cpna-3 (CoPiNe domain protein, Atypical), Caenorhabditis elegans

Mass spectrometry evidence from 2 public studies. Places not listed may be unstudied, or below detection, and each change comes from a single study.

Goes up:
- whole Caenorhabditis elegans worms; ufd-3 mutant vs wild type: 2.7-fold (n=3)
- whole adult Caenorhabditis elegans worms fed E. coli HT115; adult day 12 vs adult day 2, both control RNAi: 2-fold (n=5)

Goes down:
- whole adult Caenorhabditis elegans worms fed E. coli HT115; tif-1A RNAi vs control RNAi at adult day 12: 1.7-fold (n=5)